== Macaca mulatta GSPT1 (G1 to S phase transition 1) ==

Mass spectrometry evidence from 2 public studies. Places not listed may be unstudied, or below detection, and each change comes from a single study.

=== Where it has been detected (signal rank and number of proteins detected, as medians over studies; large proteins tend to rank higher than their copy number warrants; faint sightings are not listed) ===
adrenal gland: no. 1300 of 7100 (1 study)
pancreas: no. 1200 of 5300 (1 study)
pituitary gland: no. 1400 of 7200 (1 study)
ileocecum: no. 1200 of 5300 (1 study)
duodenum: no. 1400 of 5900 (1 study)
hypothalamus: no. 1400 of 6100 (1 study)
liver: no. 1300 of 4900 (1 study)
thymus: no. 1600 of 6800 (1 study)
spleen: no. 1600 of 6400 (1 study)
hippocampus: no. 1500 of 5800 (1 study)
frontal pole: no. 1500 of 6000 (1 study)
facial skin: no. 1200 of 3400 (1 study)
stomach: no. 1700 of 6600 (1 study)
superior temporal gyrus: no. 1600 of 6000 (1 study)
cecum: no. 1700 of 6500 (1 study)
fallopian tube: no. 1800 of 6400 (1 study)
kidney: no. 1800 of 5900 (1 study)
supramarginal gyrus: no. 1800 of 6200 (1 study)
aortic arch: no. 1700 of 4800 (1 study)
uterus: no. 1700 of 4800 (1 study)
seminal plasma: no. 1100 of 1600 (1 study)
ovary: no. 1900 of 4400 (1 study)
thyroid gland: no. 2100 of 5000 (1 study)
lung: no. 2600 of 6200 (1 study)
femoral artery: no. 2000 of 3500 (1 study)
carotid artery: no. 2400 of 4500 (1 study)
skin of back: no. 2800 of 5300 (1 study)
femoral vein: no. 2300 of 3300 (1 study)